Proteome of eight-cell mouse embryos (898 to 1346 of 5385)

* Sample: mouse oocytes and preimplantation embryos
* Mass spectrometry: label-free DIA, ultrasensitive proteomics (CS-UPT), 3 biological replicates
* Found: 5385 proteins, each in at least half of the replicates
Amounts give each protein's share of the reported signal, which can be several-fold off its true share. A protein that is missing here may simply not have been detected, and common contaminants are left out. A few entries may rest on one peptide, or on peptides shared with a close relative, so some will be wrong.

898. Trim43b [P86448]: 170 ppm
899. Gmps [Q3THK7]: 170 ppm
900. Cdc42 [P60766]: 170 ppm
901. Lpin2 [Q99PI5]: 170 ppm
902. Clu [Q06890]: 170 ppm
903. Chmp4b [Q9D8B3]: 170 ppm
904. Gpx1 [P11352]: 170 ppm
905. Kif23 [E9Q5G3]: 170 ppm
906. Sirt5 [Q8K2C6]: 170 ppm
907. Psmd10 [Q9Z2X2]: 170 ppm
908. Khdrbs1 [Q60749]: 170 ppm
909. Atp5pd [Q9DCX2]: 170 ppm
910. Bub3 [Q9WVA3]: 170 ppm
911. Map1lc3b [Q9CQV6]: 170 ppm
912. Gsr [P47791]: 170 ppm
913. Arhgap1 [Q5FWK3]: 170 ppm
914. Cul4a [Q3TCH7]: 170 ppm
915. Nup214 [Q80U93]: 170 ppm
916. Ngly1 [Q9JI78]: 170 ppm
917. Acad10 [Q8K370]: 170 ppm
918. Chmp2a [Q9DB34]: 170 ppm
919. Nars1 [Q8BP47]: 170 ppm
920. Tamm41 [Q3TUH1]: 170 ppm
921. Upp1 [P52624]: 170 ppm
922. Mad2l1 [Q9Z1B5]: 170 ppm
923. Slc25a15 [Q9WVD5]: 170 ppm
924. Lman1 [Q9D0F3]: 170 ppm
925. Elmod2 [Q8BGF6]: 170 ppm
926. Tmed5 [Q9CXE7]: 170 ppm
927. Rab3gap1 [Q80UJ7]: 170 ppm
928. Rpl9 [P51410]: 170 ppm
929. Ivd [Q9JHI5]: 170 ppm
930. Sms [P97355]: 170 ppm
931. Abce1 [P61222]: 170 ppm
932. Wnk1 [P83741]: 170 ppm
933. Eif5b [Q05D44]: 170 ppm
934. Top2a [Q01320]: 170 ppm
935. Stat3 [P42227]: 170 ppm
936. Tax1bp3 [Q9DBG9]: 170 ppm
937. Nap1l1 [P28656]: 160 ppm
938. Rcc1 [Q8VE37]: 160 ppm
939. Mtap [Q9CQ65]: 160 ppm
940. Rab8a [P55258]: 160 ppm
941. Actr1a [P61164]: 160 ppm
942. Hnrnpul2 [Q00PI9]: 160 ppm
943. Aspscr1 [Q8VBT9]: 160 ppm
944. Bag6 [Q9Z1R2]: 160 ppm
945. Abhd12 [Q99LR1]: 160 ppm
946. Ptgr1 [Q91YR9]: 160 ppm
947. Eef2k [O08796]: 160 ppm
948. Eif3l [Q8QZY1]: 160 ppm
949. Mif [P34884]: 160 ppm
950. Csnk2a1 [Q60737]: 160 ppm
951. Pitpna [P53810]: 160 ppm
952. Cd2ap [Q9JLQ0]: 160 ppm
953. Rpl39 [P62892]: 160 ppm
954. Wsb1 [O54927]: 160 ppm
955. Wdr5 [P61965]: 160 ppm
956. Cmpk2 [Q3U5Q7]: 160 ppm
957. Kif3a [P28741]: 160 ppm
958. Nif3l1 [Q9EQ80]: 160 ppm
959. Galk1 [Q9R0N0]: 160 ppm
960. Supt5h [O55201]: 160 ppm
961. Cwc25 [Q9DBF7]: 160 ppm
962. Ipo8 [Q7TMY7]: 160 ppm
963. Gfpt1 [P47856]: 160 ppm
964. Eif3d [O70194]: 160 ppm
965. Mtch1 [Q791T5]: 160 ppm
966. Smg7 [Q5RJH6]: 160 ppm
967. Ppox [P51175]: 160 ppm
968. Ncstn [P57716]: 160 ppm
969. Bsg [P18572]: 160 ppm
970. Sp110 [Q8BVK9]: 160 ppm
971. Sub1 [P11031]: 160 ppm
972. Man2c1 [Q91W89]: 160 ppm
973. Cttn [Q60598]: 160 ppm
974. Psmd13 [Q9WVJ2]: 160 ppm
975. Hdac6 [Q9Z2V5]: 160 ppm
976. Cul5 [Q9D5V5]: 160 ppm
977. Cltb [Q6IRU5]: 160 ppm
978. Oxct1 [Q9D0K2]: 160 ppm
979. Sumo1 [P63166]: 160 ppm
980. Stx17 [Q9D0I4]: 160 ppm
981. Pdcd2l [Q8C5N5]: 160 ppm
982. Coasy [Q9DBL7]: 160 ppm
983. Pcnp [Q6P8I4]: 160 ppm
984. Rps27l [Q6ZWY3]: 160 ppm
985. Iqgap1 [Q9JKF1]: 160 ppm
986. Dhfr [P00375]: 160 ppm
987. Dcaf8 [Q8N7N5]: 150 ppm
988. Samhd1 [Q60710]: 150 ppm
989. Adh5 [P28474]: 150 ppm
990. Acly [Q91V92]: 150 ppm
991. Snrpd2 [P62317]: 150 ppm
992. Ssb [P32067]: 150 ppm
993. Fam3c [Q91VU0]: 150 ppm
994. Vapb [Q9QY76]: 150 ppm
995. Mtx1 [P47802]: 150 ppm
996. Rangap1 [P46061]: 150 ppm
997. Unc119b [Q8C4B4]: 150 ppm
998. Anapc5 [Q8BTZ4]: 150 ppm
999. Vps35 [Q9EQH3]: 150 ppm
1000. Shmt2 [Q9CZN7]: 150 ppm
1001. Eno3 [P21550]: 150 ppm
1002. Gfm1 [Q8K0D5]: 150 ppm
1003. Pik3cd [O35904]: 150 ppm
1004. Rnf123 [Q5XPI3]: 150 ppm
1005. Gnpda1 [O88958]: 150 ppm
1006. Golga2 [Q921M4]: 150 ppm
1007. Myo1c [Q9WTI7]: 150 ppm
1008. Septin7 [O55131]: 150 ppm
1009. Wdr13 [Q91V09]: 150 ppm
1010. Copz1 [P61924]: 150 ppm
1011. Crk [Q64010]: 150 ppm
1012. Cc2d1b [Q8BRN9]: 150 ppm
1013. Dlgap4 [B1AZP2]: 150 ppm
1014. Cox6a1 [P43024]: 150 ppm
1015. Myo6 [Q64331]: 150 ppm
1016. Hpdl [Q8K248]: 150 ppm
1017. Cnot6l [Q8VEG6]: 150 ppm
1018. Fkbp3 [Q62446]: 150 ppm
1019. Stbd1 [Q8C7E7]: 150 ppm
1020. Tbcd [Q8BYA0]: 150 ppm
1021. Hsd17b8 [P50171]: 150 ppm
1022. Adam10 [O35598]: 150 ppm
1023. Coro1b [Q9WUM3]: 150 ppm
1024. Ctsd [P18242]: 150 ppm
1025. Oxsr1 [Q6P9R2]: 150 ppm
1026. Puf60 [Q3UEB3]: 150 ppm
1027. Atp1b3 [P97370]: 150 ppm
1028. Map2k1 [P31938]: 150 ppm
1029. Ctnnb1 [Q02248]: 150 ppm
1030. Rala [P63321]: 150 ppm
1031. Dync1li1 [Q8R1Q8]: 150 ppm
1032. Mtmr9 [Q9Z2D0]: 150 ppm
1033. Psmg1 [Q9JK23]: 150 ppm
1034. Taldo1 [Q93092]: 150 ppm
1035. Snx9 [Q91VH2]: 150 ppm
1036. Eif4h [Q9WUK2]: 150 ppm
1037. Snrpg [P62309]: 150 ppm
1038. Rpl35 [Q6ZWV7]: 140 ppm
1039. Ogt [Q8CGY8]: 140 ppm
1040. Zmpste24 [Q80W54]: 140 ppm
1041. Cip2a [Q8BWY9]: 140 ppm
1042. Fkbp5 [Q64378]: 140 ppm
1043. Drg1 [P32233]: 140 ppm
1044. Nras [P08556]: 140 ppm
1045. Ube2o [Q6ZPJ3]: 140 ppm
1046. Idh3g [P70404]: 140 ppm
1047. Dkc1 [Q9ESX5]: 140 ppm
1048. Acad11 [Q80XL6]: 140 ppm
1049. Nono [Q99K48]: 140 ppm
1050. Ap2a1 [P17426]: 140 ppm
1051. Dclk2 [Q6PGN3]: 140 ppm
1052. Tcl1a [P56280]: 140 ppm
1053. Psmb1 [O09061]: 140 ppm
1054. Ebpl [Q9D0P0]: 140 ppm
1055. Srsf6 [Q3TWW8]: 140 ppm
1056. Myef2 [Q8C854]: 140 ppm
1057. Adsl [P54822]: 140 ppm
1058. Atl2 [Q6PA06]: 140 ppm
1059. Trim32 [Q8CH72]: 140 ppm, seen in 2 of 3
1060. Psma4 [Q9R1P0]: 140 ppm
1061. Pdxk [Q8K183]: 140 ppm
1062. Aip [O08915]: 140 ppm
1063. Anxa5 [P48036]: 140 ppm
1064. Sfn [O70456]: 140 ppm
1065. Supt16h [Q920B9]: 140 ppm
1066. Yars1 [Q91WQ3]: 140 ppm
1067. Kpna1 [Q60960]: 140 ppm
1068. Tubg2 [Q8VCK3]: 140 ppm
1069. Psmd4 [O35226]: 140 ppm
1070. G3bp2 [P97379]: 140 ppm
1071. Atp6v1d [P57746]: 140 ppm
1072. Atl1 [Q8BH66]: 140 ppm
1073. Ndufv1 [Q91YT0]: 140 ppm
1074. H1-1 [P43275]: 140 ppm
1075. Dis3 [Q9CSH3]: 140 ppm
1076. Plin3 [Q9DBG5]: 140 ppm
1077. Arf3/Arf1 [P61205]: 140 ppm
1078. Ppp2ca [P63330]: 140 ppm
1079. Prps1 [Q9D7G0]: 140 ppm
1080. Mtor [Q9JLN9]: 140 ppm
1081. Bri3 [P28662]: 140 ppm
1082. Ttll12 [Q3UDE2]: 140 ppm
1083. Safb [D3YXK2]: 140 ppm
1084. Kntc1 [Q8C3Y4]: 140 ppm
1085. Lypla2 [Q9WTL7]: 140 ppm
1086. Api5 [O35841]: 140 ppm
1087. Pdk3 [Q922H2]: 140 ppm
1088. Tcl1b1 [P56840]: 140 ppm
1089. Fhip1a [Q505K2]: 140 ppm
1090. Ttc1 [Q91Z38]: 140 ppm
1091. Kgd4 [Q9CQX8]: 140 ppm
1092. Atp6ap2 [Q9CYN9]: 140 ppm
1093. Echs1 [Q8BH95]: 140 ppm
1094. Ccdc124 [Q9D8X2]: 140 ppm
1095. Ireb2 [Q811J3]: 140 ppm
1096. H1-2 [P15864]: 140 ppm
1097. Atg12 [Q9CQY1]: 140 ppm
1098. Polr2g [P62488]: 140 ppm
1099. Senp8 [Q9D2Z4]: 140 ppm
1100. Arpc2 [Q9CVB6]: 140 ppm
1101. Cyb5b [Q9CQX2]: 140 ppm
1102. Tpm3 [P21107]: 140 ppm
1103. Pmm2 [Q9Z2M7]: 140 ppm
1104. Tmem41b [Q8K1A5]: 140 ppm
1105. Cdc37 [Q61081]: 140 ppm
1106. Ube2s [Q921J4]: 140 ppm
1107. Impdh1 [P50096]: 140 ppm
1108. Rars2 [Q3U186]: 140 ppm
1109. Nrdc [Q8BHG1]: 130 ppm
1110. Esyt1 [Q3U7R1]: 130 ppm
1111. Cul3 [Q9JLV5]: 130 ppm
1112. Abhd16a [Q9Z1Q2]: 130 ppm
1113. Pex14 [Q9R0A0]: 130 ppm
1114. Hmga2 [P52927]: 130 ppm
1115. Pnpt1 [Q8K1R3]: 130 ppm
1116. Sel1l [Q9Z2G6]: 130 ppm
1117. Eps15l1 [Q60902]: 130 ppm
1118. Arhgap12 [Q8C0D4]: 130 ppm
1119. Clpx [Q9JHS4]: 130 ppm
1120. Chka [O54804]: 130 ppm
1121. Nub1 [P54729]: 130 ppm
1122. Hibadh [Q99L13]: 130 ppm
1123. Eif3g [Q9Z1D1]: 130 ppm
1124. Nup98 [Q6PFD9]: 130 ppm
1125. Slc12a7 [Q9WVL3]: 130 ppm
1126. Nup54 [Q8BTS4]: 130 ppm
1127. Ankfy1 [Q810B6]: 130 ppm
1128. Vma12 [Q5SYH2]: 130 ppm
1129. Ubl4a [P21126]: 130 ppm
1130. Rpl10a [P53026]: 130 ppm
1131. Cdc34 [Q8CFI2]: 130 ppm
1132. Stt3a [P46978]: 130 ppm
1133. Pacs1 [Q8K212]: 130 ppm
1134. Sh3kbp1 [Q8R550]: 130 ppm
1135. Srsf2 [Q62093]: 130 ppm
1136. Mars1 [Q68FL6]: 130 ppm
1137. Apoe [P08226]: 130 ppm
1138. Glo1 [Q9CPU0]: 130 ppm
1139. Pitpnb [P53811]: 130 ppm
1140. Suclg1 [Q9WUM5]: 130 ppm
1141. Pgk2 [P09041]: 130 ppm
1142. Rbm14 [Q8C2Q3]: 130 ppm
1143. Rab3d [P35276]: 130 ppm
1144. Ddx46 [Q569Z5]: 130 ppm
1145. Gclm [O09172]: 130 ppm
1146. Dctn1 [O08788]: 130 ppm
1147. Slc25a20 [Q9Z2Z6]: 130 ppm
1148. Glud1 [P26443]: 130 ppm
1149. Micos10 [Q7TNS2]: 130 ppm
1150. Rpl37 [Q9D823]: 130 ppm
1151. Por [P37040]: 130 ppm
1152. Ncln [Q8VCM8]: 130 ppm
1153. Amacr [O09174]: 130 ppm
1154. Eif3b [Q8JZQ9]: 130 ppm
1155. Tln2 [Q71LX4]: 130 ppm
1156. Czib [Q8BHG2]: 130 ppm
1157. Arl8a [Q8VEH3]: 130 ppm
1158. Chuk [Q60680]: 130 ppm
1159. Lmna [P48678]: 130 ppm
1160. Itpa [Q9D892]: 130 ppm
1161. Nop56 [Q9D6Z1]: 130 ppm
1162. Cdc5l [Q6A068]: 130 ppm
1163. Eif3h [Q91WK2]: 130 ppm
1164. Abcf2 [Q99LE6]: 130 ppm
1165. Ndufa13 [Q9ERS2]: 130 ppm
1166. Rfpl4a [Q8VH31]: 130 ppm
1167. Ftsj3 [Q9DBE9]: 130 ppm
1168. Slc25a10 [Q9QZD8]: 130 ppm
1169. Myg1 [Q9JK81]: 130 ppm
1170. Snrnp200 [Q6P4T2]: 130 ppm
1171. Myo1b [P46735]: 130 ppm
1172. Tpr [F6ZDS4]: 130 ppm
1173. Hgs [Q99LI8]: 130 ppm
1174. Cisd1 [Q91WS0]: 130 ppm
1175. Nfs1 [Q9Z1J3]: 130 ppm
1176. Pgm2 [Q7TSV4]: 130 ppm
1177. Rragc [Q99K70]: 130 ppm
1178. Pex13 [Q9D0K1]: 130 ppm
1179. Rps29 [P62274]: 130 ppm
1180. Cox7b [P56393]: 130 ppm
1181. Map2k2 [Q63932]: 120 ppm
1182. Atp6v0a1 [Q9Z1G4]: 120 ppm
1183. Rpl36 [P47964]: 120 ppm
1184. Dek [Q7TNV0]: 120 ppm
1185. Rpa1 [Q8VEE4]: 120 ppm
1186. Camk2g [Q923T9]: 120 ppm
1187. Ctnna1 [P26231]: 120 ppm
1188. Baiap2l1 [Q9DBJ3]: 120 ppm
1189. Rhot2 [Q8JZN7]: 120 ppm
1190. Hdac1 [O09106]: 120 ppm
1191. Myo18a [Q9JMH9]: 120 ppm
1192. Ssbp1 [Q9CYR0]: 120 ppm
1193. Ddx18 [Q8K363]: 120 ppm
1194. Msh6 [P54276]: 120 ppm
1195. Dctn2 [Q99KJ8]: 120 ppm
1196. Adcy6 [Q01341]: 120 ppm
1197. Atxn2l [Q7TQH0]: 120 ppm
1198. Rrm1 [P07742]: 120 ppm
1199. Utp18 [Q5SSI6]: 120 ppm
1200. Lmo1 [Q924W9]: 120 ppm
1201. Tbc1d1 [Q60949]: 120 ppm
1202. Aimp2 [Q8R010]: 120 ppm
1203. Wdtc1 [Q80ZK9]: 120 ppm
1204. Srpk1 [O70551]: 120 ppm
1205. Lbr [Q3U9G9]: 120 ppm
1206. Cyfip1 [Q7TMB8]: 120 ppm
1207. Rrp12 [Q6P5B0]: 120 ppm
1208. Rpl23 [P62830]: 120 ppm
1209. Nup133 [Q8R0G9]: 120 ppm
1210. Mtarc2 [Q922Q1]: 120 ppm
1211. Srsf9 [Q9D0B0]: 120 ppm
1212. Pcca [Q91ZA3]: 120 ppm
1213. Zpr1 [Q62384]: 120 ppm
1214. Msh2 [P43247]: 120 ppm
1215. Ei24 [Q61070]: 120 ppm
1216. Eif2b1 [Q99LC8]: 120 ppm
1217. Fubp1 [Q91WJ8]: 120 ppm
1218. Smc2 [Q8CG48]: 120 ppm
1219. Etfa [Q99LC5]: 120 ppm
1220. Aprt [P08030]: 120 ppm
1221. Wars1 [P32921]: 120 ppm
1222. Zfpl1 [Q9DB43]: 120 ppm
1223. Rps6ka1 [P18653]: 120 ppm
1224. Gart [Q64737]: 120 ppm
1225. Vdac1 [Q60932]: 120 ppm
1226. Napa [Q9DB05]: 120 ppm
1227. Rae1 [Q8C570]: 120 ppm
1228. Bzw1 [Q9CQC6]: 120 ppm
1229. Phf14 [Q9D4H9]: 120 ppm
1230. Tubb3 [Q9ERD7]: 120 ppm
1231. Kif2c [Q922S8]: 120 ppm
1232. Camsap3 [Q80VC9]: 120 ppm
1233. C3 [P01027]: 120 ppm
1234. Gtpbp4 [Q99ME9]: 120 ppm
1235. Myo10 [F8VQB6]: 120 ppm
1236. Cwc22 [Q8C5N3]: 120 ppm
1237. Csnk2b [P67871]: 120 ppm
1238. Lypla1 [P97823]: 120 ppm
1239. Plk1 [Q07832]: 120 ppm
1240. Snrpd3 [P62320]: 120 ppm
1241. Wdr48 [Q8BH57]: 120 ppm
1242. Trmt112 [Q9DCG9]: 120 ppm
1243. Ppp6c [Q9CQR6]: 120 ppm
1244. Osbp [Q3B7Z2]: 120 ppm
1245. Cyb5a [P56395]: 120 ppm
1246. Nup160 [Q9Z0W3]: 120 ppm
1247. Hspa1l [P16627]: 120 ppm
1248. Mybbp1a [Q7TPV4]: 120 ppm
1249. Pdlim1 [O70400]: 120 ppm
1250. Prpf8 [Q99PV0]: 120 ppm
1251. H1-4 [P43274]: 120 ppm
1252. Ap3b1 [Q9Z1T1]: 120 ppm
1253. Atp8a1 [P70704]: 120 ppm
1254. Golga5 [Q9QYE6]: 120 ppm
1255. Sec61b [Q9CQS8]: 120 ppm
1256. Cox5b [P19536]: 120 ppm
1257. Ppp4r1 [Q8K2V1]: 120 ppm
1258. Rplp2 [P99027]: 120 ppm
1259. Ythdf2 [Q91YT7]: 120 ppm
1260. Hdlbp [Q8VDJ3]: 120 ppm
1261. Dynll2 [Q9D0M5]: 120 ppm
1262. Brox [Q8K2Q7]: 120 ppm
1263. Mms19 [Q9D071]: 110 ppm
1264. Ttc9c [Q810A3]: 110 ppm
1265. Ganab [Q8BHN3]: 110 ppm
1266. Pik3c3 [Q6PF93]: 110 ppm
1267. Smc4 [Q8CG47]: 110 ppm
1268. Phex [P70669]: 110 ppm
1269. Ckap2 [Q3V1H1]: 110 ppm
1270. Prpf19 [Q99KP6]: 110 ppm
1271. Gmppb [Q8BTZ7]: 110 ppm
1272. Lamtor1 [Q9CQ22]: 110 ppm
1273. Kpna6 [O35345]: 110 ppm
1274. Sf3b3 [Q921M3]: 110 ppm
1275. Nudt14 [Q9D142]: 110 ppm
1276. Tbrg1 [Q3UB74]: 110 ppm
1277. Dpm1 [O70152]: 110 ppm
1278. Uba3 [Q8C878]: 110 ppm
1279. Magoh [P61327]: 110 ppm
1280. Nploc4 [P60670]: 110 ppm
1281. Dpp3 [Q99KK7]: 110 ppm
1282. Tmem256 [Q5F285]: 110 ppm
1283. Naprt [Q8CC86]: 110 ppm
1284. Ythdf3 [Q8BYK6]: 110 ppm
1285. Atp5mg [Q9CPQ8]: 110 ppm
1286. Dbnl [Q62418]: 110 ppm
1287. Rps15 [P62843]: 110 ppm
1288. Atp5f1e [P56382]: 110 ppm
1289. Mindy1 [Q76LS9]: 110 ppm
1290. Eif3f [Q9DCH4]: 110 ppm
1291. Tmod3 [Q9JHJ0]: 110 ppm
1292. Pgm3 [Q9CYR6]: 110 ppm
1293. Cars2 [Q8BYM8]: 110 ppm
1294. Tcea1 [P10711]: 110 ppm
1295. Xrn2 [Q9DBR1]: 110 ppm
1296. Khdc1b [P0C7A0]: 110 ppm
1297. Naa15 [Q80UM3]: 110 ppm
1298. Ppp1r12a [Q9DBR7]: 110 ppm
1299. Vma21 [Q78T54]: 110 ppm
1300. Dnajc8 [Q6NZB0]: 110 ppm
1301. Adpgk [Q8VDL4]: 110 ppm
1302. Degs1 [O09005]: 110 ppm
1303. Hook1 [Q8BIL5]: 110 ppm
1304. Ppid [Q9CR16]: 110 ppm
1305. Rps17 [P63276]: 110 ppm
1306. G3bp1 [P97855]: 110 ppm
1307. RTRAF [Q9CQE8]: 110 ppm
1308. Exoc1 [Q8R3S6]: 110 ppm
1309. Bscl2 [Q9Z2E9]: 110 ppm
1310. Ndufs2 [Q91WD5]: 110 ppm
1311. Kpna7 [C0LLJ0]: 110 ppm
1312. Ctbp2 [P56546]: 110 ppm
1313. Gfer [P56213]: 110 ppm
1314. Bin2 [D3Z6Q9]: 110 ppm
1315. Bcat1 [P24288]: 110 ppm
1316. Acot3 [Q9QYR7]: 110 ppm
1317. Cnbp [P53996]: 110 ppm
1318. Tm9sf3 [Q9ET30]: 110 ppm
1319. Lrpprc [Q6PB66]: 110 ppm
1320. Ubxn4 [Q8VCH8]: 110 ppm
1321. Calcoco2 [A2A6M5]: 110 ppm
1322. Serinc5 [Q8BHJ6]: 110 ppm
1323. Atp6v1g3 [Q8BMC1]: 110 ppm
1324. Sptbn1 [Q62261]: 110 ppm
1325. Abcf3 [Q8K268]: 110 ppm
1326. Prmt5 [Q8CIG8]: 110 ppm
1327. Rdh11 [Q9QYF1]: 110 ppm
1328. Cnot3 [Q8K0V4]: 110 ppm
1329. Hat1 [Q8BY71]: 110 ppm
1330. Ugp2 [Q91ZJ5]: 110 ppm
1331. Arl2 [Q9D0J4]: 110 ppm
1332. Vps4b [P46467]: 110 ppm
1333. Tspan3 [Q9QY33]: 110 ppm
1334. Ppip5k2 [Q6ZQB6]: 110 ppm
1335. Tusc3 [Q8BTV1]: 110 ppm
1336. Epb41l2 [O70318]: 110 ppm
1337. Uvrag [Q8K245]: 110 ppm
1338. Trmt11 [Q9CWH5]: 110 ppm
1339. Sae1 [Q9R1T2]: 110 ppm
1340. Ppp1cb [P62141]: 110 ppm
1341. Prdx6 [O08709]: 110 ppm
1342. Srpra [Q9DBG7]: 110 ppm
1343. Cpne1 [Q8C166]: 110 ppm
1344. Wnk2 [Q3UH66]: 110 ppm
1345. Rabif [Q91X96]: 110 ppm
1346. Cops3 [O88543]: 110 ppm